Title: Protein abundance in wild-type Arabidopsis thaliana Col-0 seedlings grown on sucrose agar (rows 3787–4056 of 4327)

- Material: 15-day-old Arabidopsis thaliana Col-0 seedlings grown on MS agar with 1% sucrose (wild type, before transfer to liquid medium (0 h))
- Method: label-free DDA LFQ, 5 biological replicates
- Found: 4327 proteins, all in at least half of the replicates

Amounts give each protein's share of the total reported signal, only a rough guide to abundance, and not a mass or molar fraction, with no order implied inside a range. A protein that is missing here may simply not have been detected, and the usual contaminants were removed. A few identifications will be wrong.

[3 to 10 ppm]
5-formyltetrahydrofolate cyclo-ligase, mitochondrial (5FCL) [Q8L539]; Indole-3-acetaldehyde oxidase (AAO1) [Q7G193]; ABC transporter B family member 1 (ABCB1) [Q9ZR72]; ABC transporter C family member 4 (ABCC4) [Q7DM58]; ABC transporter D family member 1 (ABCD1) [Q94FB9]; Acyl-CoA hydrolase 2 (ACH2) [F4HU51]; Arogenate dehydratase 3, chloroplastic (ADT3) [Q9ZUY3]; Protein AE7 (AE7) [Q9C9G6]; Alpha-galactosidase 2 (AGAL2) [Q8RX86]; AIG2-like protein C (AIG2LC) [A2RVS4]; Aldo-keto reductase family 4 member C11 (AKR4C11) [Q9M338]; Alanine aminotransferase 2, mitochondrial (ALAAT2) [Q9LDV4]; Probable apyrase 5 (APY5) [Q6NQA8]; Actin-related protein 7 (ARP7) [Q8L4Y5]; Putative polyphosphoinositide binding protein (At1g01630) [AT1G01630]; Uncharacterized TPR repeat-containing protein At1g05150 (At1g05150) [O23052]; Pre-mRNA-processing factor 17 (At1g10580) [AT1G10580]; (thale cress) hypothetical protein (At1g13690) [AT1G13690]; Peptidyl-tRNA hydrolase, chloroplastic (At1g18440) [Q8GW64]; DNAJ heat shock N-terminal domain-containing protein (At1g18700) [AT1G18700]; GYF domain-containing protein (At1g24300) [AT1G24300]; AT1G25260; Ubiquitin system component Cue protein (At1g27752) [AT1G27752].
Tyrosine--tRNA ligase 2, cytoplasmic (At1g28350) [F4HWL4]; Calcyclin-binding protein (At1g30070) [AT1G30070]; Polyadenylate-binding protein 1-B-binding protein (At1g31130) [AT1G31130]; Uncharacterized protein At1g31410 (At1g31410) [AT1G31410]; AT1G49510; Serine-threonine kinase receptor-associated protein (At1g52730) [AT1G52730]; NADP-dependent oxidoreductase domain-containing protein (At1g59960) [AT1G59960]; At1g64680 (At1g64680) [AT1G64680]; At1g64850/F13O11_15 (At1g64850) [AT1G64850]; W2 domain-containing protein (At1g65220) [AT1G65220]; Glucan endo-1,3-beta-glucosidase 2 (At1g66250) [Q9C7U5]; AT1G73450; Probable protein phosphatase 2C 17 (At1g78200) [Q8L7I4]; AT2G01190 protein (At2g01190) [AT2G01190]; Glucan endo-1,3-beta-glucosidase 3 (At2g01630) [Q9ZU91]; Zinc finger CCCH domain-containing protein 17 (At2g02160) [Q9ZUM0]; Expressed protein (At2g14835) [AT2G14835]; AAA-type ATPase family protein (At2g18330) [AT2G18330]; Expressed protein (At2g21440) [AT2G21440]; At2g21860/F7D8.18 (At2g21860) [AT2G21860]; Uncharacterized protein (At2g22795) [AT2G22795]; Protein MEMO1 (At2g25280) [AT2G25280]; AT2G29720.
At2g32500 (At2g32500) [AT2G32500]; Translin family protein (At2g37020) [AT2G37020]; NADH dehydrogenase [ubiquinone] 1 alpha subcomplex assembly factor 3 (At2g44525) [AT2G44525]; (thale cress) hypothetical protein (At2g46100) [AT2G46100]; Probable pre-mRNA-splicing factor ATP-dependent RNA helicase DEAH3 (At2g47250) [O22899]; Threonylcarbamoyl-AMP synthase (At3g01920) [AT3G01920]; Uncharacterized protein At3g06530 (At3g06530) [Q9C8Z4]; Probable pectate lyase 8 (At3g07010) [Q9M8Z8]; AT3G07170 protein (At3g07170) [AT3G07170]; GPI transamidase component PIG-S-like protein (At3g07180) [AT3G07180]; AT3g08780/F17O14_25 (At3g08780) [AT3G08780]; C18orf8 (At3g12010) [AT3G12010]; RNA binding (RRM/RBD/RNP motifs) family protein (At3g12640) [AT3G12640]; Peptide N-acetyl-beta-D-glucosaminyl asparaginase amidase A N-terminal domain-containing protein (At3g14920) [AT3G14920]; ARM repeat superfamily protein (At3g15180) [AT3G15180]; P-loop containing nucleoside triphosphate hydrolases superfamily protein (At3g19740) [AT3G19740]; AP-5 complex subunit beta-like protein (At3g19870) [AT3G19870]; Translocation protein SEC62 (At3g20920) [AT3G20920]; (thale cress) hypothetical protein (At3g22850) [AT3G22850]; AT3g23510/MEE5_5 (At3g23530) [AT3G23530]; CAAX amino terminal protease family protein (At3g26085) [AT3G26085]; Expp1 protein (At3g44150) [AT3G44150]; Water stress and hypersensitive response domain-containing protein (At3g44380) [AT3G44380].
(thale cress) hypothetical protein (At3g47610) [AT3G47610]; Uncharacterized protein (At3g50370) [AT3G50370]; FG-GAP repeat-containing protein (At3g51050) [AT3G51050]; Uncharacterized protein At3g52920 (At3g52920) [AT3G52920]; AT3G54200; Glucose-methanol-choline oxidoreductase N-terminal domain-containing protein (At3g56060) [AT3G56060]; AT3G56630; Deoxyhypusine hydroxylase (At3g58180) [Q94JW0]; (thale cress) hypothetical protein (At3g62810) [AT3G62810]; GDSL esterase/lipase At4g01130 (At4g01130) [Q9M153]; Uncharacterized protein At4g02480 (At4g02480) [AT4G02480]; Putative 3'(2'),5'-bisphosphate nucleotidase, mitochondrial (At4g05090) [Q9M0Y6]; Uncharacterized protein AT4g09520 (At4g09520) [AT4G09520]; Molybdopterin synthase sulfur carrier subunit (At4g10100) [Q9S7A3]; At4g15770 (At4g15770) [AT4G15770]; Rho termination factor (At4g18740) [AT4G18740]; Ribosomal protein L25/Gln-tRNA synthetase, anti-codon-binding domain-containing protein (At4g23620) [AT4G23620]; Manganese-dependent ADP-ribose/CDP-alcohol diphosphatase (At4g24730) [Q9SB68]; Antitermination NusB domain-containing protein (At4g26370) [AT4G26370]; (thale cress) hypothetical protein (At4g28210) [AT4G28210]; Glucan endo-1,3-beta-glucosidase 12 (At4g29360) [Q8VYE5]; ER membrane protein complex subunit 7 homolog (At4g32130) [Q8VY97]; Probable clathrin assembly protein At4g32285 (At4g32285) [Q8S9J8].
RNA-binding (RRM/RBD/RNP motifs) family protein (At4g35785) [AT4G35785]; Protein misato homolog 1 (At4g37190) [AT4G37190]; Uncharacterized protein At4g37920 (At4g37920) [Q84WN0]; J domain-containing protein (At5g01390) [AT5G01390]; AT5G02710; GDSL esterase/lipase At5g03610 (At5g03610) [Q9LZS7]; AT5G08580; Leucine-rich repeat-containing N-terminal plant-type domain-containing protein (At5g12940) [AT5G12940]; Auxin-responsive GH3 family protein (At5g13360) [AT5G13360]; SWI/SNF complex component SNF12 homolog (At5g14170) [Q9FMT4]; tRNA pseudouridine(55) synthase (At5g14460) [AT5G14460]; tRNA (guanine(26)-N(2))-dimethyltransferase 1 (At5g15810/At3g02320) [Q9LFU5]; AT5g16210/T21H19_130 (At5g16210) [AT5G16210]; (thale cress) hypothetical protein (At5g20130) [AT5G20130]; AT5g20600/F7C8_190 (At5g20600) [AT5G20600]; Uncharacterized protein At5g23575 (At5g23575) [AT5G23575]; Carboxypeptidase (At5g38060) [AT5G38060]; At5g38890 (At5g38890) [AT5G38890]; Germin-like protein subfamily 1 member 11 (At5g38940/At5g38930) [Q9FMA8]; AT5G42760; Berberine bridge enzyme-like 26 (At5g44400) [Q9FKU8]; RAB6-interacting golgin (At5g51840) [AT5G51840]; (thale cress) hypothetical protein (At5g55530) [AT5G55530].
(thale cress) hypothetical protein (At5g55670) [AT5G55670]; Glucan endo-1,3-beta-glucosidase 13 (At5g56590) [Q9FJU9]; Uncharacterized protein (At5g56850) [AT5G56850]; FBD-associated F-box protein At5g60610 (At5g60610) [Q9FF58]; starch synthase (At5g65685) [AT5G65685]; AT5G66860; Splicing factor SF3a60 homolog (ATO) [Q9FG01]; Blue copper protein (BCB) [Q07488]; Brefeldin A-inhibited guanine nucleotide-exchange protein 2 (BIG2) [Q9LZX8]; Ribosome biogenesis protein BOP1 homolog (BOP1) [F4IH25]; Serine/threonine-protein kinase BSK5 (BSK5) [Q9FIL1]; Protein CASP (CASP) [Q9LS42]; Cathepsin B-like protease 2 (CATHB2/CATHB1) [Q93VC9]; Putative DUF21 domain-containing protein At3g13070, chloroplastic (CBSDUFCH1) [Q9LK65]; Cytochrome c biogenesis protein CCS1, chloroplastic (CCS1) [Q9XIA4]; Cellulose synthase A catalytic subunit 1 [UDP-forming] (CESA1/CESA10) [O48946]; Probable pectin methylesterase CGR3 (CGR3) [Q0WPN7]; Polyadenylate-binding protein-interacting protein 3 (CID3) [Q8L793]; Polyadenylate-binding protein-interacting protein 4 (CID4) [Q94AM9]; Protein CLP1 homolog (CLPS3) [Q9SR06]; 5-formyltetrahydrofolate cyclo-ligase-like protein COG0212 (COG0212) [Q9SRE0]; Conserved oligomeric Golgi complex subunit 4 (COG4) [Q8L838]; Conserved oligomeric Golgi complex subunit 7 (COG7) [Q9FGN0].
Cysteine-rich receptor-like protein kinase 17 (CRK17) [Q8L710]; Cryptochrome DASH, chloroplastic/mitochondrial (CRYD) [Q84KJ5]; Peptidyl-prolyl cis-trans isomerase CYP71 (CYP71) [Q8W4D0]; Cytochrome P450 71B2 (CYP71B2) [O65788]; Stress-response A/B barrel domain-containing protein DABB1 (DABB1) [Q9SYD8]; Derlin-2.1 (DER2.1/DER2.2) [Q8VZ96]; Diacylglycerol kinase 5 (DGK5) [Q9C5E5]; Sphingosine-1-phosphate lyase (DPL1) [Q9C509]; DNA damage-repair/toleration protein DRT100 (DRT100) [Q00874]; Elongation factor Ts, mitochondrial (EFTS) [Q5XF75]; Elongator complex protein 1 (ELP1) [Q9FNA4]; Protein EMSY-LIKE 3 (EML3) [F4K2F0]; Eukaryotic peptide chain release factor subunit 1-1 (ERF1-1) [Q39097]; Protein EXECUTER 2, chloroplastic (EX2) [Q94AT5]; Fasciclin-like arabinogalactan protein 10 (FLA10) [Q9LZX4]; Fasciclin-like arabinogalactan protein 4 (FLA4) [Q9SNC3]; Bifunctional protein FolD 1, mitochondrial (FOLD1) [A2RVV7]; Protein farnesyltransferase/geranylgeranyltransferase type-1 subunit alpha (FTA) [Q9LX33]; Glucose-6-phosphate 1-dehydrogenase 6, cytoplasmic (G6PD6) [Q9FJI5]; Probable galacturonosyltransferase 9 (GAUT9) [Q9FWA4]; Golgin candidate 5 (GC5) [Q0WVL7]; Gamma-glutamyl peptidase 3 (GGP3) [Q9M0A5]; Glutathione hydrolase 3 (GGT3) [Q9M0G0].
Peroxisomal (S)-2-hydroxyacid oxidase GLO3 (GLO3/GLO4) [Q24JJ8]; Glycerol-3-phosphate dehydrogenase [NAD(+)] 2, chloroplastic (GLY1) [Q949Q0]; Glucose-6-phosphate/phosphate translocator 1, chloroplastic (GPT1) [Q9M5A9]; Glutathione S-transferase U25 (GSTU25) [Q9SHH7]; Histone deacetylase 5 (HDA5) [Q8RX28]; Peroxisomal isocitrate dehydrogenase [NADP] (ICDH) [Q9SLK0]; IAA-amino acid hydrolase ILR1-like 1 (ILL1) [P54969]; Type II inositol polyphosphate 5-phosphatase 15 (IP5P15) [Q84W55]; Protein IWS1 homolog 1 (IWS1) [F4ICK8]; 3-ketoacyl-CoA synthase 19 (KCS19) [Q9LZ72]; SNF1-related protein kinase catalytic subunit alpha KIN11 (KIN11) [P92958]; SNF1-related protein kinase regulatory subunit gamma-1 (KING1) [Q8LBB2]; Long chain acyl-CoA synthetase 2 (LACS2) [Q9XIA9]; Long chain acyl-CoA synthetase 3 (LACS3) [Q9C7W4]; Long chain acyl-CoA synthetase 7, peroxisomal (LACS7) [Q8LKS5]; Leucine carboxyl methyltransferase 1 homolog (LCMT1) [Q8VY08]; L-type lectin-domain containing receptor kinase IV.1 (LECRK41/LECRK43/LECRK42) [O80939]; Lipoyl synthase, mitochondrial (LIP1) [Q9ZWT1]; Sm-like protein LSM4 (LSM4) [F4K4E3]; Sm-like protein LSM5 (LSM5) [Q9FKB0]; Protein transport protein SEC16A homolog (MAG5) [Q9FGK9]; N6-mAMP deaminase (MAPDA) [Q8LPL7]; Myrosinase-binding protein 1 (MBP1) [Q9SAV0].
Multiple C2 domain and transmembrane region protein 6 (MCTP6) [Q9SKA3]; MLO-like protein 1 (MLO1) [O49621]; Mannosyl-oligosaccharide 1,2-alpha-mannosidase MNS3 (MNS3) [Q93Y37]; MA3 DOMAIN-CONTAINING TRANSLATION REGULATORY FACTOR 2 (MRF2) [O80548]; 5-methyltetrahydropteroyltriglutamate--homocysteine methyltransferase 3, chloroplastic (MS3) [Q0WNZ5]; Protein MANNAN SYNTHESIS-RELATED 1 (MSR1) [Q9LU40]; Monosaccharide-sensing protein 2 (MSSP2) [Q8LPQ8]; Acyl carrier protein 2, mitochondrial (MTACP2) [O80800]; External alternative NAD(P)H-ubiquinone oxidoreductase B1, mitochondrial (NDB1) [Q1JPL4]; Nuclear transcription factor Y subunit C-9 (NFYC9/NFYC3) [Q8L4B2]; Organelle RRM domain-containing protein 1, chloroplastic (ORRM1) [Q8L440]; OVARIAN TUMOR DOMAIN-containing deubiquitinating enzyme 5 (OTU5) [Q9LYC7]; Pectin acetylesterase 12 (PAE12/PAE10) [Q9SFF6]; Probable polyamine oxidase 5 (PAO5) [Q9SU79]; Probable inactive purple acid phosphatase 29 (PAP29) [Q9FMK9]; Patellin-6 (PATL6) [Q9SCU1]; Proteasome subunit beta type-5-B (PBE2) [Q9LIP2]; Proliferating cell nuclear antigen 2 (PCNA2) [Q9ZW35]; Plasmodesmata-located protein 3 (PDLP3) [O22784]; Plastid division protein PDV2 (PDV2) [Q9XII1]; ATP-dependent 6-phosphofructokinase 4, chloroplastic (PFK4) [Q9FKG3]; Phosphoglycolate phosphatase 2 (PGLP2) [Q8GWU0]; Polyol transporter 5 (PLT5) [Q8VZ80].
Peroxisomal and mitochondrial division factor 1 (PMD1) [Q9LXR8]; Probable pectinesterase/pectinesterase inhibitor 51 (PME51) [Q9LXD9]; Photosynthetic NDH subunit of subcomplex B 3, chloroplastic (PNSB3) [Q9LU21]; Serine/threonine-protein phosphatase PP2A-5 catalytic subunit (PP2A5) [O04951]; Pentatricopeptide repeat-containing protein At5g04810, chloroplastic (PPR4) [Q0WMY5]; Serine/threonine-protein phosphatase PP-X isozyme 1 (PPX1/PPX2) [P48529]; Protein PHOTOSYSTEM I ASSEMBLY 2, chloroplastic (PSA2) [O64750]; Protein PLASTID TRANSCRIPTIONALLY ACTIVE 7 (PTAC7) [Q8VZV9]; Mitochondrial uncoupling protein 5 (PUMP5) [Q9SJY5]; Vesicle-associated protein 4-2 (PVA42) [Q8VYN2]; Riboflavin biosynthesis protein PYRR, chloroplastic (PYRR) [Q9STY4]; Probable pectin methyltransferase QUA2 (QUA2) [Q9C9Q8]; Ras-related protein RABA1c (RABA1C) [Q9FK68]; Ras-related protein RABG3c (RABG3C) [Q9LW76]; RHOMBOID-like protein 9, chloroplastic (RBL9) [Q9FFX0]; Protein RDM16 (RDM16) [Q9C7E7]; Protein RETICULATA-RELATED 6, chloroplastic (RER6/RER5) [Q8RWG3]; Probable galactinol--sucrose galactosyltransferase 2 (RFS2) [Q94A08]; Disease resistance protein RPP8 (RPP8) [Q8W4J9]; Exosome complex exonuclease RRP44 homolog A (RRP44A) [Q9SHL7]; Serine/arginine-rich splicing factor RS31 (RS31/RS31A) [P92964]; Serine/arginine-rich splicing factor RSZ21 (RSZ21) [O81127]; Subtilisin-like protease SBT4.1 (SBT4.1) [F4IG09].
Coiled-coil domain-containing protein SCD2 (SCD2) [Q8RWD5]; Serine carboxypeptidase-like 29 (SCPL29) [Q949Q7]; Serine carboxypeptidase-like 50 (SCPL50) [Q9M9Q6]; Exocyst complex component SEC15B (SEC15B) [F4JHH5]; Shikimate kinase 2, chloroplastic (SK2) [Q8GY88]; SKP1-like protein 1B (SKP1B) [Q9FHW7]; Solanesyl diphosphate synthase 3, chloroplastic/mitochondrial (SPS3) [Q5HZ00]; Squalene epoxidase 3 (SQE3) [Q8VYH2]; Serine/threonine-protein kinase SRK2B (SRK2B/SRK2A) [Q9C958]; Signal recognition particle 9 kDa protein (SRP9) [Q9SMU7]; Protein STRICTOSIDINE SYNTHASE-LIKE 3 (SSL3) [Q8VWF6]; Chromatin structure-remodeling complex protein SYD (SYD) [F4IHS2]; Syntaxin-122 (SYP122) [Q9SVC2]; Syntaxin-51 (SYP51) [Q9SA23]; Syntaxin-52 (SYP52) [Q94KK7]; Thylakoid membrane protein TERC, chloroplastic (TERC) [F4JZG9]; TIP41-like protein (TIP41L) [Q8VXY4]; Translocase of chloroplast 132, chloroplastic (TOC132) [Q9SLF3]; Tetraspanin-20 (TOM2AH1) [Q9SVU4]; Protein TONNEAU 1a (TON1A) [Q9FQ25]; Thiamine pyrophosphokinase 1 (TPK1/TPK2) [B9DGU7]; Probable alpha,alpha-trehalose-phosphate synthase [UDP-forming] 8 (TPS8) [Q0WUI9]; Trafficking protein particle complex II-specific subunit 120 homolog (TRS120) [Q9FY61].
Ubiquitin-conjugating enzyme E2 5 (UBC5/UBC4) [P42749]; Ubiquitin carboxyl-terminal hydrolase 3 (UBP3/UBP4) [O24454]; UDP-glycosyltransferase 71C5 (UGT71C5) [Q9FE68]; UDP-glucosyl transferase 73B2 (UGT73B2) [Q94C57]; UDP-glycosyltransferase 73B5 (UGT73B5) [Q9ZQG4]; UDP-glycosyltransferase 76E11 (UGT76E11) [Q9SNB1]; UDP-glycosyltransferase 92A1 (UGT92A1) [Q9LXV0]; Protein VASCULAR ASSOCIATED DEATH 1, chloroplastic (VAD1) [F4HVW5]; Vesicle-associated membrane protein 713 (VAMP713) [Q9LFP1]; Varicose-related protein (VCR) [Q9LTT9]; Vacuolar protein sorting-associated protein 26B (VPS26B) [Q9T091]; Vacuolar protein-sorting-associated protein 33 homolog (VPS33) [Q94KJ7]; Vacuolar protein sorting-associated protein 51 homolog (VPS51) [Q0WQ75]; WD repeat-containing protein 26 homolog (WDR26) [Q9FNN2]; Single-stranded DNA-binding protein WHY2, mitochondrial (WHY2) [Q8VYF7]; WRKY transcription factor 1 (WRKY1) [Q9SI37]; Zinc finger CCCH domain-containing protein 63 (ZFWD2) [Q9FNZ1].